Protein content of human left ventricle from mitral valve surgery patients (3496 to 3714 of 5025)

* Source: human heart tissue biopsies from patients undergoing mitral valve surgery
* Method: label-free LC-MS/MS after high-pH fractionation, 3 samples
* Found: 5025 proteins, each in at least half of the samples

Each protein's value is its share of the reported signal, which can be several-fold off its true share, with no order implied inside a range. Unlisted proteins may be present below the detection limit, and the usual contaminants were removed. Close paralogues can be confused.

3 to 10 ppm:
Multidrug resistance-associated protein 1 (ABCC1); Cytosolic acyl coenzyme A thioester hydrolase (ACOT7); Acylphosphatase-1 (ACYP1); ADAMTS-like protein 4 (ADAMTSL4); Uncharacterized aarF domain-containing protein kinase 5 (ADCK5); A-kinase anchor protein 7 isoform gamma (AKAP7); RAC-beta serine/threonine-protein kinase (AKT2); Mitochondrial 10-formyltetrahydrofolate dehydrogenase (ALDH1L2); Ankyrin repeat and LEM domain-containing protein 2 (ANKLE2); Rho guanine nucleotide exchange factor 1 (ARHGEF1).
ADP-ribosylation factor-like protein 8B (ARL8B); cAMP-regulated phosphoprotein 19 (ARPP19); arylsulfatase A (ARSA); BRISC and BRCA1-A complex member 2 (BABAM2); Apoptosis regulator BAX (BAX); Pre-mRNA-splicing factor SPF27 (BCAS2); BH3-interacting domain death agonist (BID); UPF0449 protein C19orf25 (C19orf25); Complement C2 (C2); Bombesin receptor-activated protein C6orf89 (C6orf89).
Carnosine synthase 1 (CARNS1); Core-binding factor subunit beta (CBFB); Girdin (CCDC88A); Cdc42 effector protein 4 (CDC42EP4); Cadherin-11 (CDH11); Coiled-coil-helix-coiled-coil-helix domain-containing protein 5 (CHCHD5); Cytosolic iron-sulfur assembly component 2B (CIAO2B); Protein canopy homolog 2 (CNPY2); Contactin-1 (CNTN1); Cordon-bleu protein-like 1 (COBLL1).
Conserved oligomeric Golgi complex subunit 2 (COG2); collagen, type IV, alpha 3 (Goodpasture antigen) binding protein (COL4A3BP); COMM domain-containing protein 5 (COMMD5); Atrial natriuretic peptide-converting enzyme (CORIN); Cleavage and polyadenylation specificity factor subunit 7 (CPSF7); Copper homeostasis protein cutC homolog (CUTC); Homeobox protein cut-like 1 (CUX1); CWF19-like protein 1 (CWF19L1); Death-associated protein kinase 3 (DAPK3); Triacylglycerol hydrolase DDHD2 (DDHD2).
Peroxisomal 2,4-dienoyl-CoA reductase [(3E)-enoyl-CoA-producing] (DECR2); Dehydrogenase/reductase SDR family member 7B (DHRS7B); ATP-dependent RNA helicase DHX29 (DHX29); Distal membrane-arm assembly complex protein 2 (DMAC2); Dedicator of cytokinesis protein 7 (DOCK7); Deoxyhypusine hydroxylase (DOHH); Diphthine methyl ester synthase (DPH5); Dihydropyrimidine dehydrogenase [NADP(+)] (DPYD); EGF-containing fibulin-like extracellular matrix protein 2 (EFEMP2); EF-hand domain-containing protein D1 (EFHD1).
Eukaryotic translation initiation factor 4E type 3 (EIF4E3); Elongator complex protein 1 (ELP1); Elongator complex protein 3 (ELP3); Ena/VASP-like protein (EVL); family with sequence similarity 120B (FAM120B); Protein FAM177A1 (FAM177A1); FAST kinase domain-containing protein 2, mitochondrial (FASTKD2); L-fucose kinase (FCSK); Tyrosine-protein kinase Fer (FER); FGGY carbohydrate kinase domain-containing protein (FGGY).
Vascular endothelial growth factor receptor 1 (FLT1); Protein farnesyltransferase subunit beta (FNTB); FERM domain-containing protein 5 (FRMD5); Gamma-aminobutyric acid receptor-associated protein-like 1 (GABARAPL1); Polypeptide N-acetylgalactosaminyltransferase 16 (GALNT16); Polypeptide N-acetylgalactosaminyltransferase 2 (GALNT2); ADP-ribosylation factor-binding protein GGA3 (GGA3); Gamma-glutamylaminecyclotransferase (GGACT); Gamma-glutamyl hydrolase (GGH); GTPase IMAP family member 7 (GIMAP7).
GTPase IMAP family member 8 (GIMAP8); ARF GTPase-activating protein GIT1 (GIT1); Beta-galactosidase (GLB1); Guanine nucleotide-binding protein G(i) subunit alpha-1 (GNAI1); Guanine nucleotide-binding protein G(q) subunit alpha (GNAQ); EKC/KEOPS complex subunit GON7 (GON7); Glycerophosphocholine phosphodiesterase GPCPD1 (GPCPD1); GRAM domain-containing protein 4 (GRAMD4); Very-long-chain (3R)-3-hydroxyacyl-CoA dehydratase 3 (HACD3); HLA class II histocompatibility antigen, DP beta 1 chain (HLA-DPB1).
High mobility group protein HMG-I/HMG-Y (HMGA1); Non-histone chromosomal protein HMG-17 (HMGN2); Estradiol 17-beta-dehydrogenase 11 (HSD17B11); Intraflagellar transport protein 25 homolog (IFT25); Intraflagellar transport protein 27 homolog (IFT27); Insulin receptor (INSR); Interferon regulatory factor 2-binding protein 2 (IRF2BP2); Interferon regulatory factor 6 (IRF6); Integrin beta-2 (ITGB2); inter-alpha-trypsin inhibitor heavy chain family, member 5 (ITIH5).
inositol 1,4,5-trisphosphate receptor, type 1 (ITPR1); Influenza virus NS1A-binding protein (IVNS1ABP); Keratin, type I cytoskeletal 18 (KRT18); Ragulator complex protein LAMTOR4 (LAMTOR4); Galectin-8 (LGALS8); Hormone-sensitive lipase (LIPE); Acyl-CoA:lysophosphatidylglycerol acyltransferase 1 (LPGAT1); Mitogen-activated protein kinase kinase kinase kinase 4 (MAP4K4); Mini-chromosome maintenance complex-binding protein (MCMBP); ER membrane protein complex subunit 5 (MMGT1).
Large ribosomal subunit protein mL54 (MRPL54); Protein misato homolog 1 (MSTO1); Methionyl-tRNA formyltransferase, mitochondrial (MTFMT); Methylenetetrahydrofolate reductase (NADPH) (MTHFR); Metaxin-3 (MTX3); Interferon-induced GTP-binding protein Mx1 (MX1); Matrix-remodeling-associated protein 5 (MXRA5); Unconventional myosin-Ib (MYO1B); N-alpha-acetyltransferase 25, NatB auxiliary subunit (NAA25); Neuron navigator 1 (NAV1).
SH2/SH3 adapter protein NCK1 (NCK1); Cytoplasmic protein NCK2 (NCK2); Nuclear factor 1 B-type (NFIB); Nucleolar protein 58 (NOP58); Netrin-1 (NTN1); Nuclear pore complex protein Nup153 (NUP153); Nuclear pore complex protein Nup98-Nup96 (NUP98); Oxysterol-binding protein-related protein 9 (OSBPL9); OTU domain containing 6B (OTUD6B); Oxidoreductase NAD-binding domain-containing protein 1 (OXNAD1).
Peflin (PEF1); Phosphatidylinositol 4-kinase type 2-alpha (PI4K2A); Serine/threonine-protein kinase N2 (PKN2); Putative phospholipase B-like 2 (PLBD2); Pleckstrin (PLEK); Phospholipid transfer protein (PLTP); Calcium-independent phospholipase A2-gamma (PNPLA8); Protein phosphatase 1G (PPM1G); Protein phosphatase 1L (PPM1L); Serine/threonine-protein phosphatase 2A regulatory subunit B'' subunit alpha (PPP2R3A).
Serine/threonine-protein phosphatase 2A regulatory subunit B'' subunit beta (PPP2R3B); Serine/threonine-protein phosphatase 2B catalytic subunit gamma isoform (PPP3CC); Serine/threonine-protein phosphatase 4 regulatory subunit 1 (PPP4R1); protein tyrosine phosphatase type IVA, member 2 (PTP4A2); Apoptosis-associated speck-like protein containing a CARD (PYCARD); RAB guanine nucleotide exchange factor (GEF) 1 (RABGEF1); Ras-related C3 botulinum toxin substrate 2 (RAC2); RAF proto-oncogene serine/threonine-protein kinase (RAF1); RNA-binding protein 8A (RBM8A); RNA binding motif protein, X-linked-like-1 (RBMXL1).
Rabenosyn-5 (RBSN); Retinol dehydrogenase 11 (RDH11); All-trans-retinol 13,14-reductase (RETSAT); Ral guanine nucleotide dissociation stimulator-like 2 (RGL2); Antiviral innate immune response receptor RIG-I (RIGI); Regulator of microtubule dynamics protein 3 (RMDN3); Ribonuclease 4 (RNASE4); mRNA cap guanine-N(7) methyltransferase (RNMT); RNA polymerase II-associated protein 3 (RPAP3); ribosomal protein S27 (RPS27).
Pseudouridylate synthase RPUSD2 (RPUSD2); Ras-related GTP-binding protein A (RRAGA/RRAGB); N-terminal kinase-like protein (SCYL1); Stromal cell-derived factor 2-like protein 1 (SDF2L1); Selenoprotein F (SELENOF); Selenide, water dikinase 2 (SEPHS2); Glia-derived nexin (SERPINE2); SH3 and PX domain-containing protein 2B (SH3PXD2B); Leucine-rich repeat protein SHOC-2 (SHOC2); Tyrosine-protein phosphatase non-receptor type substrate 1 (SIRPA).
Solute carrier family 25 member 16 (SLC25A16); Metal cation symporter ZIP14 (SLC39A14); Electrogenic sodium bicarbonate cotransporter 1 (SLC4A4); Stromal membrane-associated protein 1 (SMAP1); SWI/SNF-related matrix-associated actin-dependent regulator of chromatin subfamily E member 1 (SMARCE1); Sorting nexin-18 (SNX18); Sortilin (SORT1); Signal peptidase complex subunit 3 (SPCS3); SPRY domain-containing protein 7 (SPRYD7); Steroid receptor RNA activator 1 (SRA1).
Metalloreductase STEAP4 (STEAP4); Striatin-4 (STRN4); Syntaxin-5 (STX5); Sushi domain-containing protein 2 (SUSD2); Synergin gamma (SYNRG); Serine/threonine-protein kinase TAO1 (TAOK1); TBC1 domain family, member 24 (TBC1D24); Tubulin-specific chaperone C (TBCC); Transcription elongation factor A protein 1 (TCEA1); Treacle protein (TCOF1).
Testis-expressed protein 264 (TEX264); Dimethyladenosine transferase 1, mitochondrial (TFB1M); Alpha-globin transcription factor CP2 (TFCP2); Tyrosine 3-monooxygenase (TH); Acyl-coenzyme A thioesterase THEM4 (THEM4); Mitochondrial import inner membrane translocase subunit Tim10 B (TIMM10B); Mitochondrial import inner membrane translocase subunit Tim23 (TIMM23); thymidine kinase 2, mitochondrial (TK2); Transmembrane 9 superfamily member 3 (TM9SF3); Thiol S-methyltransferase TMT1A (TMT1A).
Thioredoxin-related transmembrane protein 1 (TMX1); Mitochondrial import receptor subunit TOM40B (TOMM40L); Trafficking kinesin-binding protein 2 (TRAK2); Trafficking protein particle complex subunit 12 (TRAPPC12); Trafficking protein particle complex subunit 5 (TRAPPC5); Tripartite motif-containing protein 26 (TRIM26); E3 ubiquitin-protein ligase TRIM33 (TRIM33); Twinfilin-1 (TWF1); Thioredoxin domain-containing protein 9 (TXNDC9); Thioredoxin-interacting protein (TXNIP).
UDP-N-acetylhexosamine pyrophosphorylase (UAP1); Ubiquitin-conjugating enzyme E2 Z (UBE2Z); Ubiquitin-conjugating enzyme E2 variant 3 (UEVLD); Serine/threonine-protein kinase ULK3 (ULK3); Protein unc-45 homolog A (UNC45A); Ubiquinol-cytochrome-c reductase complex assembly factor 3 (UQCC3); Ubiquinol-cytochrome c reductase complex assembly factor 4 (UQCC4); Vesicle transport protein USE1 (USE1); Ubiquitin carboxyl-terminal hydrolase 4 (USP4); Valine--tRNA ligase, mitochondrial (VARS2).
Vacuolar protein sorting-associated protein 18 homolog (VPS18); Vesicle transport through interaction with t-SNAREs homolog 1B (VTI1B); von Willebrand factor A domain-containing protein 5A (VWA5A); WD repeat, SAM and U-box domain-containing protein 1 (WDSUB1); WAS/WASL-interacting protein family member 1 (WIPF1); 5'-3' exoribonuclease 2 (XRN2); Zinc finger FYVE domain-containing protein 16 (ZFYVE16); Zinc finger protein 512 (ZNF512); Zinc finger Ran-binding domain-containing protein 2 (ZRANB2).